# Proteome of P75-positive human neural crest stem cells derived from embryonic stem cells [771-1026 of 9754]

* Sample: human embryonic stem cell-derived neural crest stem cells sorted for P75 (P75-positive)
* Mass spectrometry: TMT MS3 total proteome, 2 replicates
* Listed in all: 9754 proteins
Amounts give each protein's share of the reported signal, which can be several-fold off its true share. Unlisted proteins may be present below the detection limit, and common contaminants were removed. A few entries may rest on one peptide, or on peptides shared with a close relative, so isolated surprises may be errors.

771. SEPTIN11, Septin-11	0.031%
772. MTR, Methionine synthase	0.031%
773. BCAP31, B-cell receptor-associated protein 31	0.03%
774. VDAC1, Non-selective voltage-gated ion channel VDAC1	0.03%
775. RAD50, DNA repair protein RAD50	0.03%
776. AMPD2, AMP deaminase 2	0.03%
777. CPD, Carboxypeptidase D	0.03%
778. MYL12B, Myosin regulatory light chain 12B	0.03%
779. KRT8, Keratin, type II cytoskeletal 8	0.03%
780. NUP98, Nuclear pore complex protein Nup98-Nup96	0.03%
781. HNRNPLL, Heterogeneous nuclear ribonucleoprotein L-like	0.03%
782. RPS5, Small ribosomal subunit protein uS7	0.03%
783. COL2A1, Collagen alpha-1(II) chain	0.03%
784. ECH1, Delta(3,5)-Delta(2,4)-dienoyl-CoA isomerase, mitochondrial	0.03%
785. POLDIP3, Polymerase delta-interacting protein 3	0.03%
786. FLII, Protein flightless-1 homolog	0.03%
787. MOV10, Helicase MOV-10	0.03%
788. PSMC3, 26S proteasome regulatory subunit 6A	0.03%
789. MYH3, Myosin-3	0.03%
790. NCAPD2, Condensin complex subunit 1	0.03%
791. BTF3, Transcription factor BTF3	0.03%
792. NCAM1, Neural cell adhesion molecule 1	0.03%
793. TSN, Translin	0.03%
794. MYOF, Myoferlin	0.03%
795. PRDX2, Peroxiredoxin-2	0.03%
796. PSMC4, 26S proteasome regulatory subunit 6B	0.03%
797. SARS1, Serine--tRNA ligase, cytoplasmic	0.03%
798. HMGA2, High mobility group protein HMGI-C	0.03%
799. H1-10, Histone H1.10	0.03%
800. XPO7, Exportin-7	0.03%
801. ZMYND8, MYND-type zinc finger-containing chromatin reader ZMYND8	0.029%
802. DIS3, Exosome complex exonuclease RRP44	0.029%
803. PFKM, ATP-dependent 6-phosphofructokinase, muscle type	0.029%
804. APEH, Acylamino-acid-releasing enzyme	0.029%
805. NMT1, Glycylpeptide N-tetradecanoyltransferase 1	0.029%
806. VPS4B, Vacuolar protein sorting-associated protein 4B	0.029%
807. DCTN3, Dynactin subunit 3	0.029%
808. MESD, LRP chaperone MESD	0.029%
809. RIF1, Telomere-associated protein RIF1	0.029%
810. FKBP4, Peptidyl-prolyl cis-trans isomerase FKBP4	0.029%
811. SAE1, SUMO-activating enzyme subunit 1	0.029%
812. TRRAP, Transformation/transcription domain-associated protein	0.029%
813. GNS, N-acetylglucosamine-6-sulfatase	0.029%
814. UCHL1, Ubiquitin carboxyl-terminal hydrolase isozyme L1	0.029%
815. PLAA, Phospholipase A-2-activating protein	0.029%
816. YBX3, Y-box-binding protein 3	0.029%
817. ARPC3, Actin-related protein 2/3 complex subunit 3	0.029%
818. WDR82, WD repeat-containing protein 82	0.029%
819. PRRC2A, Protein PRRC2A	0.029%
820. ASMTL, Probable bifunctional dTTP/UTP pyrophosphatase/methyltransferase protein	0.029%
821. TXLNA, Alpha-taxilin	0.029%
822. DDX18, ATP-dependent RNA helicase DDX18	0.029%
823. ABCE1, ATP-binding cassette sub-family E member 1	0.029%
824. NPLOC4, Nuclear protein localization protein 4 homolog	0.029%
825. ARPC5, Actin-related protein 2/3 complex subunit 5	0.029%
826. STAT1, Signal transducer and activator of transcription 1-alpha/beta	0.029%
827. TFRC, Transferrin receptor protein 1	0.029%
828. HELLS, Lymphoid-specific helicase	0.029%
829. ARHGEF2, Rho guanine nucleotide exchange factor 2	0.029%
830. EPS15L1, Epidermal growth factor receptor substrate 15-like 1	0.029%
831. PSMD6, 26S proteasome non-ATPase regulatory subunit 6	0.029%
832. SYMPK, Symplekin	0.029%
833. GATAD2A, Transcriptional repressor p66-alpha	0.029%
834. ZC3H15, Zinc finger CCCH domain-containing protein 15	0.029%
835. NUP54, Nucleoporin p54	0.029%
836. ITGAV, Integrin alpha-V	0.029%
837. BRD4, Bromodomain-containing protein 4	0.029%
838. HGS, Hepatocyte growth factor-regulated tyrosine kinase substrate	0.029%
839. AP1G1, AP-1 complex subunit gamma-1	0.029%
840. MYDGF, Myeloid-derived growth factor	0.029%
841. PPP6R3, Serine/threonine-protein phosphatase 6 regulatory subunit 3	0.029%
842. UBA2, SUMO-activating enzyme subunit 2	0.028%
843. SALL2, Sal-like protein 2	0.028%
844. MAPRE1, Microtubule-associated protein RP/EB family member 1	0.028%
845. GTF3C1, General transcription factor 3C polypeptide 1	0.028%
846. TUBB1, Tubulin beta-1 chain	0.028%
847. PTGR1, Prostaglandin reductase 1	0.028%
848. CNDP2, Cytosolic non-specific dipeptidase	0.028%
849. KDM1A, Lysine-specific histone demethylase 1A	0.028%
850. CIRBP, Cold-inducible RNA-binding protein	0.028%
851. AKAP13, A-kinase anchor protein 13	0.028%
852. CARS1, Cysteine--tRNA ligase, cytoplasmic	0.028%
853. DNAJA1, DnaJ homolog subfamily A member 1	0.028%
854. HNRNPH3, Heterogeneous nuclear ribonucleoprotein H3	0.028%
855. RPL32, Large ribosomal subunit protein eL32	0.028%
856. ERP29, Endoplasmic reticulum resident protein 29	0.028%
857. PTPN23, Tyrosine-protein phosphatase non-receptor type 23	0.028%
858. CRYM, Ketimine reductase mu-crystallin	0.028%
859. COPG2, Coatomer subunit gamma-2	0.028%
860. TGFBI, Transforming growth factor-beta-induced protein ig-h3	0.028%
861. UBE2O, (E3-independent) E2 ubiquitin-conjugating enzyme	0.028%
862. EPB41, Protein 4.1	0.028%
863. RPL36A, Large ribosomal subunit protein eL42	0.028%
864. SRP54, Signal recognition particle subunit SRP54	0.028%
865. ATP6V1A, V-type proton ATPase catalytic subunit A	0.028%
866. PDLIM5, PDZ and LIM domain protein 5	0.028%
867. CCDC88A, Girdin	0.028%
868. FHL1, Four and a half LIM domains protein 1	0.028%
869. GTF3C4, General transcription factor 3C polypeptide 4	0.028%
870. DHX36, ATP-dependent DNA/RNA helicase DHX36	0.028%
871. RPL7, Large ribosomal subunit protein uL30	0.028%
872. MSH2, DNA mismatch repair protein Msh2	0.028%
873. HDAC2, Histone deacetylase 2	0.028%
874. PTK7, Inactive tyrosine-protein kinase 7	0.028%
875. LAMA4, Laminin subunit alpha-4	0.028%
876. SKP1, S-phase kinase-associated protein 1	0.028%
877. VAT1, Synaptic vesicle membrane protein VAT-1 homolog	0.028%
878. SACS, Sacsin	0.028%
879. CTSC, Dipeptidyl peptidase 1	0.028%
880. LARP7, La-related protein 7	0.028%
881. SCPEP1, Retinoid-inducible serine carboxypeptidase	0.028%
882. NUP153, Nuclear pore complex protein Nup153	0.028%
883. ZNF423, Zinc finger protein 423	0.028%
884. POGLUT3, Protein O-glucosyltransferase 3	0.028%
885. RTN4, Reticulon-4	0.028%
886. GIGYF2, GRB10-interacting GYF protein 2	0.028%
887. NACC1, Nucleus accumbens-associated protein 1	0.028%
888. PRKAR1A, cAMP-dependent protein kinase type I-alpha regulatory subunit	0.027%
889. IPO7, Importin-7	0.027%
890. RECQL, ATP-dependent DNA helicase Q1	0.027%
891. TFAM, Transcription factor A, mitochondrial	0.027%
892. VBP1, Prefoldin subunit 3	0.027%
893. SIN3A, Paired amphipathic helix protein Sin3a	0.027%
894. HARS1, Histidine--tRNA ligase, cytoplasmic	0.027%
895. ASPH, Aspartyl/asparaginyl beta-hydroxylase	0.027%
896. NUCB2, Nucleobindin-2	0.027%
897. ASCC3, Activating signal cointegrator 1 complex subunit 3	0.027%
898. THOC2, THO complex subunit 2	0.027%
899. BOD1L1, Biorientation of chromosomes in cell division protein 1-like 1	0.027%
900. RANBP1, Ran-specific GTPase-activating protein	0.027%
901. RAP1B, Ras-related protein Rap-1b	0.027%
902. IK, Protein Red	0.027%
903. SLC25A13, Electrogenic aspartate/glutamate antiporter SLC25A13, mitochondrial	0.027%
904. ARHGAP35, Rho GTPase-activating protein 35	0.027%
905. POLA1, DNA polymerase alpha catalytic subunit	0.027%
906. WDR43, WD repeat-containing protein 43	0.027%
907. GSTM3, Glutathione S-transferase Mu 3	0.027%
908. MTDH, Protein LYRIC	0.027%
909. SCFD1, Sec1 family domain-containing protein 1	0.027%
910. MAGOHB, Protein mago nashi homolog 2	0.027%
911. AP1M1, AP-1 complex subunit mu-1	0.027%
912. EHMT2, Histone-lysine N-methyltransferase EHMT2	0.027%
913. RBM28, RNA-binding protein 28	0.027%
914. RPL15, Large ribosomal subunit protein eL15	0.027%
915. TRMT10C, tRNA methyltransferase 10 homolog C	0.027%
916. SEC23A, Protein transport protein Sec23A	0.027%
917. PSMD4, 26S proteasome non-ATPase regulatory subunit 4	0.027%
918. H2AZ2, Histone H2A.V	0.027%
919. PRTG, Protogenin	0.027%
920. TUBB4B, Tubulin beta-4B chain	0.027%
921. TRIO, Triple functional domain protein	0.027%
922. ARHGDIA, Rho GDP-dissociation inhibitor 1	0.027%
923. ESYT1, Extended synaptotagmin-1	0.027%
924. CLIC1, Chloride intracellular channel protein 1	0.027%
925. SUPT5H, Transcription elongation factor SPT5	0.027%
926. SAFB, Scaffold attachment factor B1	0.027%
927. THOC3, THO complex subunit 3	0.027%
928. RPLP2, Large ribosomal subunit protein P2	0.027%
929. PAF1, RNA polymerase II-associated factor 1 homolog	0.027%
930. PLRG1, Pleiotropic regulator 1	0.027%
931. DNAJA2, DnaJ homolog subfamily A member 2	0.027%
932. DNAJC9, DnaJ homolog subfamily C member 9	0.027%
933. ALDH6A1, Methylmalonate-semialdehyde/malonate-semialdehyde dehydrogenase [acylating], mitochondrial	0.027%
934. SRSF3, Serine/arginine-rich splicing factor 3	0.027%
935. SNCA, Alpha-synuclein	0.027%
936. PHF3, PHD finger protein 3	0.027%
937. ARHGAP1, Rho GTPase-activating protein 1	0.027%
938. DNMT3A, DNA (cytosine-5)-methyltransferase 3A	0.027%
939. ERLIN1, Erlin-1	0.026%
940. DNAJB1, DnaJ homolog subfamily B member 1	0.026%
941. DIDO1, Death-inducer obliterator 1	0.026%
942. RPS15A, Small ribosomal subunit protein uS8	0.026%
943. MANF, Mesencephalic astrocyte-derived neurotrophic factor	0.026%
944. RPL35A, Large ribosomal subunit protein eL33	0.026%
945. NPC2, NPC intracellular cholesterol transporter 2	0.026%
946. RPAP3, RNA polymerase II-associated protein 3	0.026%
947. ANKFY1, Rabankyrin-5	0.026%
948. ATP1A1, Sodium/potassium-transporting ATPase subunit alpha-1	0.026%
949. GLDC, Glycine dehydrogenase (decarboxylating), mitochondrial	0.026%
950. AHCYL2, Adenosylhomocysteinase 3	0.026%
951. SUCLG2, Succinate--CoA ligase [GDP-forming] subunit beta, mitochondrial	0.026%
952. ILK, Scaffold protein ILK	0.026%
953. SEPTIN8, Septin-8	0.026%
954. RPL27, Large ribosomal subunit protein eL27	0.026%
955. NLN, Neurolysin, mitochondrial	0.026%
956. CBX1, Chromobox protein homolog 1	0.026%
957. RAB1A, Ras-related protein Rab-1A	0.026%
958. PSMB3, Proteasome subunit beta type-3	0.026%
959. G3BP1, Ras GTPase-activating protein-binding protein 1	0.026%
960. WBP11, WW domain-binding protein 11	0.026%
961. YTHDF3, YTH domain-containing family protein 3	0.026%
962. AIF1L, Allograft inflammatory factor 1-like	0.026%
963. ATP2B2, Plasma membrane calcium-transporting ATPase 2	0.026%
964. CPS1, Carbamoyl-phosphate synthase [ammonia], mitochondrial	0.026%
965. SON, Protein SON	0.026%
966. COL6A1, Collagen alpha-1(VI) chain	0.026%
967. NAMPT, Nicotinamide phosphoribosyltransferase	0.026%
968. DNAJC13, DnaJ homolog subfamily C member 13	0.026%
969. UMPS, Uridine 5'-monophosphate synthase	0.026%
970. TIMM44, Mitochondrial import inner membrane translocase subunit TIM44	0.026%
971. H2BC12L, Histone H2B type F-S	0.026%
972. BCL2L2, Bcl-2-like protein 2	0.026%
973. RAC1, Ras-related C3 botulinum toxin substrate 1	0.026%
974. TRIP12, E3 ubiquitin-protein ligase TRIP12	0.026%
975. LBR, Delta(14)-sterol reductase LBR	0.026%
976. PTK2, Focal adhesion kinase 1	0.026%
977. PIR, Pirin	0.026%
978. RSL1D1, Ribosomal L1 domain-containing protein 1	0.026%
979. HADHB, Trifunctional enzyme subunit beta, mitochondrial	0.026%
980. CRYZ, Quinone oxidoreductase	0.026%
981. HMGN1, Non-histone chromosomal protein HMG-14	0.026%
982. YWHAQ, 14-3-3 protein theta	0.026%
983. ACSL3, Fatty acid CoA ligase Acsl3	0.026%
984. MYL6B, Myosin light chain 6B	0.026%
985. BACC1, BPTF-associated chromatin complex component 1	0.026%
986. EIF2B1, Translation initiation factor eIF2B subunit alpha	0.026%
987. BUB3, Mitotic checkpoint protein BUB3	0.025%
988. RTF1, RNA polymerase-associated protein RTF1 homolog	0.025%
989. RPS12, Small ribosomal subunit protein eS12	0.025%
990. TPX2, Targeting protein for Xklp2	0.025%
991. CPSF2, Cleavage and polyadenylation specificity factor subunit 2	0.025%
992. FAU, Ubiquitin-like FUBI-ribosomal protein eS30 fusion protein	0.025%
993. RPL26L1, Ribosomal protein uL24-like	0.025%
994. GTF2F2, General transcription factor IIF subunit 2	0.025%
995. GOLIM4, Golgi integral membrane protein 4	0.025%
996. CALM3, Calmodulin-3	0.025%
997. PPWD1, Peptidylprolyl isomerase domain and WD repeat-containing protein 1	0.025%
998. ASH2L, Set1/Ash2 histone methyltransferase complex subunit ASH2	0.025%
999. ACADVL, Very long-chain specific acyl-CoA dehydrogenase, mitochondrial	0.025%
1000. CS, Citrate synthase, mitochondrial	0.025%
1001. UBFD1, Ubiquitin domain-containing protein UBFD1	0.025%
1002. FIP1L1, Pre-mRNA 3'-end-processing factor FIP1	0.025%
1003. GEMIN5, Gem-associated protein 5	0.025%
1004. ABCF2, ATP-binding cassette sub-family F member 2	0.025%
1005. SACM1L, Phosphatidylinositol-3-phosphatase SAC1	0.025%
1006. RBBP4, Histone-binding protein RBBP4	0.025%
1007. GRHPR, Glyoxylate reductase/hydroxypyruvate reductase	0.025%
1008. AKAP9, A-kinase anchor protein 9	0.025%
1009. PSMB1, Proteasome subunit beta type-1	0.025%
1010. STAU1, Double-stranded RNA-binding protein Staufen homolog 1	0.025%
1011. UBLCP1, Ubiquitin-like domain-containing CTD phosphatase 1	0.025%
1012. KHDRBS3, KH domain-containing, RNA-binding, signal transduction-associated protein 3	0.025%
1013. YWHAG, 14-3-3 protein gamma	0.025%
1014. UBE2I, SUMO-conjugating enzyme UBC9	0.025%
1015. NUTF2, Nuclear transport factor 2	0.025%
1016. DDX50, ATP-dependent RNA helicase DDX50	0.025%
1017. NOP2, 28S rRNA (cytosine(4447)-C(5))-methyltransferase	0.025%
1018. FKBP7, Peptidyl-prolyl cis-trans isomerase FKBP7	0.025%
1019. NNT, NAD(P) transhydrogenase, mitochondrial	0.025%
1020. RPL24, Large ribosomal subunit protein eL24	0.025%
1021. EDC4, Enhancer of mRNA-decapping protein 4	0.025%
1022. RAB3GAP1, Rab3 GTPase-activating protein catalytic subunit	0.025%
1023. PXDN, Peroxidasin homolog	0.025%
1024. SORBS1, Sorbin and SH3 domain-containing protein 1	0.025%
1025. EIF3M, Eukaryotic translation initiation factor 3 subunit M	0.025%
1026. H1-0, Histone H1.0	0.025%